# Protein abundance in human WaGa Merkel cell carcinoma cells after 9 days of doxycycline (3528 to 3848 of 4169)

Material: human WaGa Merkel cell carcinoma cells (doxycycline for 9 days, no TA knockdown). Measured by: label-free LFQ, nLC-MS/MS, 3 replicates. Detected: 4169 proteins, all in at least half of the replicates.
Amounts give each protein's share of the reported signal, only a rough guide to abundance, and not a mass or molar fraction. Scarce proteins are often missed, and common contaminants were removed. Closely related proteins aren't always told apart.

3528. EHMT1 — 10 ppm
3529. RNF214 — 10 ppm
3530. EXOSC1 — 10 ppm
3531. ANKS1A — 10 ppm
3532. MCRIP1 — 10 ppm
3533. GOPC — 10 ppm
3534. DUS2 — 10 ppm
3535. WASH3P/WASH2P/WASH6P/… — 10 ppm
3536. MOB2 — 10 ppm
3537. HECTD3 — 10 ppm
3538. COG4 — 10 ppm
3539. PATL1 — 10 ppm
3540. KDM6A — 10 ppm
3541. MED29 — 10 ppm
3542. CCNL1 — 10 ppm
3543. SIRT1 — 10 ppm
3544. CHCHD1 — 10 ppm
3545. SCAF8 — 10 ppm
3546. TTI2 — 9.9 ppm
3547. FAM210B — 9.9 ppm
3548. RACGAP1 — 9.9 ppm
3549. SQLE — 9.9 ppm
3550. CELF4 — 9.9 ppm
3551. NOC3L — 9.9 ppm
3552. NR2C2AP — 9.8 ppm
3553. LSM12 — 9.8 ppm
3554. MRPL35 — 9.8 ppm
3555. IGFBPL1 — 9.8 ppm
3556. UXT — 9.8 ppm
3557. EIF4E2 — 9.8 ppm
3558. DEGS1 — 9.8 ppm
3559. BRD8 — 9.8 ppm
3560. CLN6 — 9.7 ppm
3561. SLC27A4 — 9.7 ppm
3562. CAAP1 — 9.7 ppm
3563. FNTB — 9.7 ppm
3564. ARVCF — 9.7 ppm
3565. ARFGAP3 — 9.7 ppm
3566. HIRA — 9.7 ppm
3567. APLP2 — 9.7 ppm
3568. OLFM1 — 9.6 ppm
3569. EPHB2 — 9.6 ppm
3570. TAF15 — 9.6 ppm
3571. CBFB — 9.6 ppm
3572. BRD1 — 9.6 ppm
3573. PI4KB — 9.6 ppm
3574. UBE2G1 — 9.6 ppm
3575. MPV17L2 — 9.6 ppm
3576. POLD3 — 9.6 ppm
3577. SPINT2 — 9.6 ppm
3578. SLC35E1 — 9.6 ppm
3579. HAUS1 — 9.6 ppm
3580. ERCC1 — 9.6 ppm
3581. PAXX — 9.5 ppm
3582. MEX3A — 9.5 ppm
3583. TMEM209 — 9.5 ppm
3584. RNF167 — 9.5 ppm
3585. DLG3 — 9.5 ppm
3586. SAP30 — 9.5 ppm
3587. TRAPPC8 — 9.5 ppm
3588. PCM1 — 9.5 ppm
3589. SDF2L1 — 9.5 ppm
3590. TSC2 — 9.5 ppm
3591. BRI3BP — 9.5 ppm
3592. MRPL58 — 9.4 ppm
3593. DHODH — 9.4 ppm
3594. WASHC2A/WASHC2C — 9.4 ppm
3595. GLUL — 9.4 ppm
3596. BRAT1 — 9.4 ppm
3597. HIRIP3 — 9.4 ppm
3598. TRAPPC4 — 9.4 ppm
3599. NVL — 9.4 ppm
3600. MPHOSPH6 — 9.4 ppm
3601. PPP3CB — 9.3 ppm
3602. DDX56 — 9.3 ppm
3603. GIPC1 — 9.2 ppm
3604. MRPS25 — 9.2 ppm
3605. PARG — 9.2 ppm
3606. CSNK1E/CSNK1D — 9.2 ppm
3607. CSRP2 — 9.2 ppm
3608. POLR1G — 9.2 ppm
3609. OPTN — 9.2 ppm
3610. HAUS6 — 9.2 ppm
3611. DMAC2L — 9.2 ppm
3612. EPHB4 — 9.2 ppm
3613. CCNT2 — 9.2 ppm
3614. ASPH — 9.2 ppm
3615. GDPD1 — 9.2 ppm
3616. ITCH — 9.2 ppm
3617. DCAF8 — 9.2 ppm
3618. SLC30A9 — 9.2 ppm
3619. LSM1 — 9.1 ppm
3620. TNKS1BP1 — 9.1 ppm
3621. QTRT2 — 9.1 ppm
3622. MT-ND4 — 9.1 ppm
3623. KDM1B — 9.1 ppm
3624. RBM15B — 9.1 ppm
3625. TCEAL3/TCEAL5 — 9.1 ppm
3626. IRAK4 — 9.1 ppm
3627. NOP10 — 9 ppm
3628. HGH1 — 9 ppm
3629. NECTIN2 — 9 ppm
3630. ERGIC1 — 9 ppm
3631. RAI1 — 8.9 ppm
3632. PPOX — 8.9 ppm
3633. BAD — 8.9 ppm
3634. DDX55 — 8.9 ppm
3635. TP73 — 8.9 ppm
3636. GPATCH8 — 8.9 ppm
3637. CBR4 — 8.9 ppm
3638. PTGR3 — 8.8 ppm
3639. NT5C2 — 8.8 ppm
3640. ATXN2 — 8.8 ppm
3641. PLA2G15 — 8.8 ppm
3642. ZNF292 — 8.8 ppm
3643. RIDA — 8.8 ppm
3644. MRPS6 — 8.8 ppm
3645. VANGL2 — 8.8 ppm
3646. BAG1 — 8.7 ppm
3647. RELL1 — 8.7 ppm
3648. SCAI — 8.7 ppm
3649. RBM4B — 8.7 ppm
3650. RASAL1 — 8.7 ppm
3651. WDR6 — 8.7 ppm
3652. DAG1 — 8.6 ppm
3653. SIRT6 — 8.6 ppm
3654. TSTD1 — 8.6 ppm
3655. NUDT4/NUDT4B/NUDT11/… — 8.6 ppm
3656. RANBP10 — 8.6 ppm
3657. TAF5 — 8.6 ppm
3658. NCK1 — 8.6 ppm
3659. ZNF384 — 8.6 ppm
3660. WBP4 — 8.6 ppm
3661. MRPS11 — 8.6 ppm
3662. PPP1R3E — 8.6 ppm
3663. STAM2 — 8.6 ppm
3664. NHLRC2 — 8.6 ppm
3665. SPPL2B — 8.5 ppm
3666. CDK19/CDK8 — 8.5 ppm
3667. BAIAP2 — 8.5 ppm
3668. ZDBF2 — 8.5 ppm
3669. IPO13 — 8.5 ppm
3670. PKIB — 8.4 ppm
3671. NME3 — 8.4 ppm
3672. UGT8 — 8.4 ppm
3673. PIGG — 8.4 ppm
3674. DTD1 — 8.4 ppm
3675. RAB39A — 8.4 ppm
3676. COMMD10 — 8.3 ppm
3677. BLTP3A — 8.3 ppm
3678. NEU1 — 8.3 ppm
3679. NTHL1 — 8.3 ppm
3680. ARHGEF16 — 8.3 ppm
3681. ZNF121 — 8.3 ppm
3682. AUH — 8.2 ppm
3683. EFR3A — 8.2 ppm
3684. CHD1L — 8.2 ppm
3685. ZFAND1 — 8.2 ppm
3686. NAPRT — 8.2 ppm
3687. ZC3H7A — 8.2 ppm
3688. GNPNAT1 — 8.2 ppm
3689. INIP — 8.2 ppm
3690. SDAD1 — 8.2 ppm
3691. HACL1 — 8.2 ppm
3692. PNPO — 8.2 ppm
3693. METTL16 — 8.2 ppm
3694. DYM — 8.2 ppm
3695. ENGASE — 8.1 ppm
3696. SRSF4 — 8.1 ppm
3697. VWA8 — 8.1 ppm
3698. NLE1 — 8.1 ppm
3699. NDUFA7 — 8.1 ppm
3700. PIK3C2A — 8.1 ppm
3701. GALNS — 8.1 ppm
3702. PPP6R2 — 8 ppm
3703. CMSS1 — 8 ppm
3704. METTL1 — 8 ppm
3705. HMG20B — 8 ppm
3706. TBC1D22B — 8 ppm
3707. DNAJC5 — 8 ppm
3708. KDM4A — 8 ppm
3709. BLOC1S1 — 8 ppm
3710. MED10 — 8 ppm
3711. SLC25A40 — 8 ppm
3712. DNAJC16 — 8 ppm
3713. IFIT5 — 8 ppm
3714. ARID3A — 7.9 ppm
3715. KHDC4 — 7.9 ppm
3716. EIPR1 — 7.9 ppm
3717. GPATCH1 — 7.9 ppm
3718. SENP6 — 7.9 ppm
3719. CSNK1G2/CSNK1G3 — 7.9 ppm
3720. HSD17B8 — 7.9 ppm
3721. NCBP2AS2 — 7.9 ppm
3722. SLC8A2 — 7.9 ppm
3723. RB1 — 7.9 ppm
3724. CEP41 — 7.8 ppm
3725. GCLC — 7.8 ppm
3726. INTS8 — 7.8 ppm
3727. UAP1 — 7.8 ppm
3728. SEMA3E — 7.8 ppm
3729. GAMT — 7.8 ppm
3730. ILK — 7.8 ppm
3731. NDUFAF1 — 7.8 ppm
3732. MICAL1 — 7.8 ppm
3733. PMS2 — 7.7 ppm
3734. AFG2B — 7.7 ppm
3735. GATC — 7.7 ppm
3736. ATP6AP2 — 7.7 ppm
3737. MEMO1 — 7.7 ppm
3738. NDC80 — 7.7 ppm
3739. RNF126 — 7.7 ppm
3740. MNX1 — 7.7 ppm
3741. GFI1/GFI1B — 7.7 ppm
3742. UTP25 — 7.6 ppm
3743. COX15 — 7.6 ppm
3744. HLA-C — 7.6 ppm
3745. KLF16 — 7.6 ppm
3746. TCEAL4/TCEAL2 — 7.6 ppm
3747. SMYD3 — 7.5 ppm
3748. SELENBP1 — 7.5 ppm
3749. NUMBL — 7.5 ppm
3750. SLC25A25 — 7.5 ppm
3751. RUFY3 — 7.5 ppm
3752. B3GLCT — 7.5 ppm
3753. ADSS1 — 7.5 ppm
3754. FOXK2 — 7.5 ppm
3755. SMIM20 — 7.4 ppm
3756. MTERF3 — 7.4 ppm
3757. NISCH — 7.4 ppm
3758. ARFRP1 — 7.4 ppm
3759. ISL1 — 7.4 ppm
3760. PGS1 — 7.4 ppm
3761. MALSU1 — 7.3 ppm
3762. ZNF146 — 7.3 ppm
3763. ACBD6 — 7.3 ppm
3764. KDM5B — 7.3 ppm
3765. ACTR6 — 7.3 ppm
3766. SLC25A33/SLC25A36 — 7.3 ppm
3767. LSR — 7.3 ppm
3768. GNPDA2 — 7.3 ppm
3769. WHR1 — 7.3 ppm
3770. IVNS1ABP — 7.2 ppm
3771. KLHL42 — 7.2 ppm
3772. CTDP1 — 7.2 ppm
3773. NOA1 — 7.2 ppm
3774. DDX51 — 7.2 ppm
3775. CHTF18 — 7.2 ppm
3776. HLA-B — 7.2 ppm
3777. HECA — 7.2 ppm
3778. ASF1B — 7.2 ppm
3779. DHX57 — 7.1 ppm
3780. ELAPOR2 — 7.1 ppm
3781. DDX54 — 7.1 ppm
3782. FXN — 7.1 ppm
3783. TAF7 — 7.1 ppm
3784. PAAF1 — 7.1 ppm
3785. QPCTL — 7 ppm
3786. DGLUCY — 7 ppm
3787. VTI1B — 7 ppm
3788. MRPS12 — 7 ppm
3789. S100A16 — 6.9 ppm
3790. MED15 — 6.9 ppm
3791. EHMT2 — 6.9 ppm
3792. GBF1 — 6.9 ppm
3793. CPEB4 — 6.9 ppm
3794. BRSK2/BRSK1 — 6.9 ppm
3795. ERCC6 — 6.9 ppm
3796. RPP38 — 6.9 ppm
3797. NDUFAF5 — 6.9 ppm
3798. GNB1L — 6.9 ppm
3799. ERBIN — 6.9 ppm
3800. KIF20A — 6.9 ppm
3801. CLASP2 — 6.9 ppm
3802. MAN2B2 — 6.9 ppm
3803. ZMYM4 — 6.9 ppm
3804. UTP15 — 6.9 ppm
3805. ALG11 — 6.9 ppm
3806. PPIL2 — 6.9 ppm
3807. CCDC134 — 6.8 ppm
3808. GMPR2 — 6.8 ppm
3809. ANKRD24 — 6.8 ppm
3810. FAHD2A/FAHD2B — 6.8 ppm
3811. TSC22D4 — 6.8 ppm
3812. NUBP1 — 6.8 ppm
3813. DNAJB2 — 6.8 ppm
3814. ATG16L1 — 6.7 ppm
3815. PPCS — 6.7 ppm
3816. HDDC3 — 6.7 ppm
3817. LSAMP — 6.7 ppm
3818. APOOL — 6.7 ppm
3819. OCRL — 6.7 ppm
3820. FANCD2 — 6.7 ppm
3821. MAP3K4 — 6.7 ppm
3822. FAM83G — 6.7 ppm
3823. LRRC41 — 6.6 ppm
3824. OR11A1 — 6.6 ppm
3825. LRP11 — 6.6 ppm
3826. BRPF1 — 6.6 ppm
3827. TCF25 — 6.6 ppm
3828. C9orf78 — 6.6 ppm
3829. SLC25A32 — 6.6 ppm
3830. PVR — 6.5 ppm
3831. GM2A — 6.5 ppm
3832. DNTTIP2 — 6.5 ppm
3833. CENPX — 6.5 ppm
3834. DAGLB — 6.5 ppm
3835. KIF3A — 6.5 ppm
3836. SPHK2 — 6.5 ppm
3837. TUT1 — 6.5 ppm
3838. SGF29 — 6.4 ppm
3839. VPS37C — 6.4 ppm
3840. KMT2D — 6.4 ppm
3841. RABGGTB — 6.4 ppm
3842. SPC24 — 6.4 ppm
3843. PEX14 — 6.4 ppm
3844. ULK3 — 6.3 ppm
3845. HIGD1A/HIGD1C — 6.3 ppm
3846. PARP2 — 6.3 ppm
3847. MAN1B1 — 6.3 ppm
3848. COX17 — 6.3 ppm